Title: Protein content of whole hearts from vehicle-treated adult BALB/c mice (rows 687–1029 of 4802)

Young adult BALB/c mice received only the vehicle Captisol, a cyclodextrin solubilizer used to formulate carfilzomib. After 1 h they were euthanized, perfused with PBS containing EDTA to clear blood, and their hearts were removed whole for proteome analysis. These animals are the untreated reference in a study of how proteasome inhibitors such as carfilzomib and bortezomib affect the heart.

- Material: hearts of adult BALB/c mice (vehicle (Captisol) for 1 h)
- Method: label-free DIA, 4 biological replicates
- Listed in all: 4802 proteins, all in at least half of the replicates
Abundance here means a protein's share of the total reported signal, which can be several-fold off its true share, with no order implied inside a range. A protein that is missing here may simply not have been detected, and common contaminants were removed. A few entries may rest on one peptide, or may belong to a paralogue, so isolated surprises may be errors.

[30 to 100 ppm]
gene	accession
A0A571BDS0	A0A571BDS0
Abhd10	Q6PE15
Abhd11	Q8K4F5
Abracl	Q4KML4
Acaca	Q5SWU9
Acad11	Q80XL6
Acox1	A2A848
Acsf3	Q3URE1
Actg1	P63260
Actg2	I6L9D2
Actn1	A1BN54
Actr1a	P61164
Add1	Q9QYC0
Adh1	P00329
Adk	P55264
Agk	Q9ESW4
Ahcy	P50247
Ahsg	P29699
Ak4	Q9WUR9
Akap12	Q9WTQ5
Akr1a1	Q9JII6
Akr1b7	P21300
Aldh1a1	P24549
Aldh3a2	P47740
Aldh5a1	Q8BWF0
Ank1	Q02357
Anxa3	O35639
Anxa4	P97429
Ap1m1	P35585
Apoa4	P06728
Aqp1	Q02013
Arl6ip5	Q8R5J9
Armc1	Q9D7A8
Arpc4	P59999
Atad1	Q9D5T0
Atl2	Q6PA06
Atp6v1a	P50516
Bckdk	O55028
Bzw2	Q2L4X1
C3	P01027
Ca2	P00920
Cacna2d1	O08532
Calu	O35887
Camk2d	Q6PHZ2
Cand2	Q6ZQ73
Cap2	Q9CYT6
Capza1	Q3UAS2
Cct3	P80318
Cct4	Q3TII0
Cct7	P80313
Cd81	P35762
Ces1b	D3Z5G7
Chd4	Q6PDQ2
Clic4	Q9QYB1
Clip1	Q922J3
Clu	Q06890
Cmpk1	Q9DBP5
Copb1	Q9JIF7
Copb2	O55029
Coq3	Q8BMS4
Coq5	Q9CXI0
Cox11	Q6P8I6
Cox7a2	P48771
Cpne1	Q8C166
Cse1l	Q9ERK4
Ctnna3	Q65CL1
Cyb5b	Q9CQX2
Cyp4b1	Q64462
D2hgdh	Q8CIM3
Dag1	Q62165
Ddx1	Q91VR5
Ddx39b	Q9Z1N5
Ddx3x	Q62167
Ddx5	Q61656
Dhrs11	Q3U0B3
Dhx29	Q6PGC1
Dnaja2	Q9QYJ0
Dnaja3	Q3TJA9
Dstn	Q9R0P5
Dync1h1	Q9JHU4
Dync1li1	Q8R1Q8
Dysf	A0A0N4SVX9
Eef1a1	P10126
Efemp2	Q9WVJ9
Eml1	Q05BC3
Eprs1	B9EIU1
Erp29	P57759
Etfrf1	Q91V16
Ethe1	Q9DCM0
Fabp5	Q05816
Fah	P35505
Fam136a	Q9CR98
Farsb	Q9WUA2
Fech	P22315
Fhl1	P97447
Flnb	Q80X90
Flot1	O08917
Fmc1	Q9CR13
Ganab	A1A4T2
Gapd	Q6IWE3
Ghitm	Q91VC9
Glod4	Q9CPV4
Glrx3	Q9CQM9
Gnai2	P08752
Gpd1l	Q3ULJ0
Gpd2	Q64521
Gpx1	P11352
Gstm5	P48774
Gstm7	Q80W21
Gtf3c5	Q8R2T8
Gys1	Q9Z1E4
Hba	P01942
Herc4	Q6PAV2
Hip1	Q8VD75
Hmgb1	P63158
Hnrnpa3	Q8BG05
Hnrnpab	Q99020
Hnrnpd	Q60668
Hnrnph2	P70333
Hnrnpk	P61979
Hp1bp3	Q3TEA8
Hpx	Q91X72
Hsd17b12	O70503
Hspa4	Q3U2G2
Htra2	Q80V84
Huwe1	Q7TMY8
Hyou1	Q9JKR6
Iars1	Q8BU30
Idh1	O88844
Ilk	O55222
Isca2	Q9DCB8
Itga7	Q3TZS3
Itih4	A6X935
Kpnb1	P70168
Kras	Q5J7N1
Lactb	Q9EP89
Lap3	Q9CPY7
Lima1	Q9ERG0
Lman2	Q9DBH5
Lmcd1	Q8VEE1
Lmnb1	P14733
Lpl	Q4FJQ8
Lrrc59	Q922Q8
Lrrfip2	A0A1L1SSC0
Lypla1	P97823
Lyrm4	Q8K215
Mapt	P10637
Mars2	Q499X9
Matr3	Q8K310
Mdp1	Q9D967
Me3	Q8BMF3
Mfap4	Q9D1H9
Mpi	Q924M7
Mrpl12	Q9DB15
Mrpl44	Q9CY73
Mthfd1	Q922D8
Mvp	E9Q3X0
Myh11	O08638
Myh7b	A2AQP0
Myl1	P05977
Myl12a	Q6ZWQ9
Myl4	A2A6Q8
Mylk3	B2RQL6
Myo18a	A0A4Y5WWJ7
Myot	Q9JIF9
Nae1	Q8VBW6
Nampt	Q99KQ4
Naxe	Q8K4Z3
Nbas	E9Q411
Ncl	P09405
Ndufaf2	Q59J78
Ndufaf3	Q9JKL4
Nexn	A0A0G2JGI1
Nherf2	Q9JHL1
Nit1	Q8VDK1
Nln	A0A286YD12
Nlrp2	Q4PLS0
Nmi	Q4FJP2
Npepps	Q11011
Npm1	Q61937
Nppa	P05125
Nsf	P46460
Nt5c3a	Q9D020
Nudt8	Q9CR24
Numa1	E9Q7G0
Nup107	Q8BH74
Nup214	Q80U93
Nutf2	P61971
Ociad1	Q9CRD0
Opa3	Q505D7
P4ha1	Q60715
P4hb	P09103
Pa2g4	P50580
Pabpc4	A3KFU5
Pacsin2	Q9WVE8
Pacsin3	Q99JB8
Paics	Q9DCL9
Palld	Q9ET54
Palm	Q9Z0P4
Parp1	Q3TIV3
Parva	Q9EPC1
Parvb	Q9ES46
Pcx	E9QPD7
Pcyt2	Q922E4
Pdcd6ip	Q9WU78
Pdlim1	O70400
Pdxdc1	Q99K01
Pfkl	P12382
Pgls	Q9CQ60
Pitrm1	Q8K411
Pmpca	Q9DC61
Ppm1b	Q99NF7
Ppp1cb	P62141
Ppp1r13l	Q5I1X5
Ppp2ca	P63330
Prkaca	P05132
Prkar1a	Q9DBC7
Prpf8	Q99PV0
Prxl2b	Q9DB60
Psma1	Q9R1P4
Psma3	O70435
Psma6	Q9QUM9
Psmb2	Q9R1P3
Psmb4	P99026
Psme1	P97371
Ptgr3	Q8BGC4
Ptprm	P28828
Pura	P42669
Pxmp2	Q5D073
Pzp	Q61838
Q8VE95	Q8VE95
Qdpr	Q8BVI4
Rab14	Q91V41
Rab21	P35282
Rab2a	P53994
Rac1	P63001
Rap1b	Q99JI6
Raph1	F2Z4B7
Rnft1	Q9DCN7
Romo1	P60603
Rpl10a	A0A3B2WBL1
Rpl15	Q9CZM2
Rpl18a	P62717
Rpl21	O09167
Rpl23	P62830
Rpl26	P61255
Rpl34	Q9D1R9
Rpl35	Q6ZWV7
Rpl35a	O55142
Rpl36	Q5M9L1
Rpl38	Q9JJI8
Rpl3l	E9PWZ3
Rplp2	P99027
Rpn1	Q91YQ5
Rps12	F7AEH4
Rps15	P62843
Rps2	P25444
Rps20	P60867
Rps21	Q9CQR2
Rps24	P62849
Rps25	P62852
Rps4x	P62702
Rps5	D3YYM6
Rps6ka5	Q8C050
Rsu1	Q01730
Rtn4ip1	Q924D0
Sacm1l	Q9EP69
Sacs	Q9JLC8
Sar1b	Q9CQC9
Sccpdh	Q8R127
Scfd2	Q8BTY8
Sdr39u1	Q5M8N4
Serbp1	Q9CY58
Serhl	Q9EPB5
Serpinc1	P32261
Serpinh1	P19324
Sfpq	Q8VIJ6
Sgcd	P82347
Skt	A2AQ25
Slc16a1	P53986
Slc25a42	Q8R0Y8
Slc27a1	Q60714
Slc2a4	P14142
Slmap	Q3URD3
Snrnp200	Q6P4T2
Snrpb	P27048
Snrpe	P62305
Sntb2	Q61235
Spryd4	Q91WK1
Sqor	Q9R112
Ssb	P32067
St13	Q99L47
Stard13	Q923Q2
Stat5b	P42232
Stom	P54116
Strn	O55106
Strn3	B2RQS1
Suclg2	Q9Z2I8
Sun2	Q8BJS4
Svil	Q8K4L3
Synpo	Q3URF1
Synpo2l	Q8BWB1
Taco1	Q8K0Z7
Tagln	P37804
Tars3	Q8BLY2
Tbc1d24	Q3UUG6
Timm21	Q8CCM6
Timm50	Q9D880
Timm8a1	Q9WVA2
Tjp1	P39447
Tkt	P40142
Tlk1	Q8C0V0
Tmem126a	Q9D8Y1
Tmem143	Q8VD26
Tmod3	Q9JHJ0
Tmx1	Q8VBT0
Tpm2	Q6PJ18
Tpr	Q7M739
Tpt1	P63028
Trappc10	Q3TLI0
Trappc6b	Q9D289
Trim25	Q3U3X7
Trim54	Q9ERP3
Tsfm	Q9CZR8
Tubb2a	Q7TMM9
Txlnb	Q8VBT1
Txnrd2	Q9JLT4
Ube2v1	Q9CZY3
Ube2v2	Q9D2M8
Ubxn7	Q6P5G6
Uchl3	Q9JKB1
Unc45b	Q8CGY6
Upf1	Q9EPU0
Usp14	Q9JMA1
Vapa	Q9WV55
Vat1	Q62465
Vps26a	P40336
Vps35	Q9EQH3
Vtn	P29788
Vwa5a	Q99KC8
Vwf	Q8CIZ8
Wasl	Q91YD9
Xirp2	A0A5F8MPR4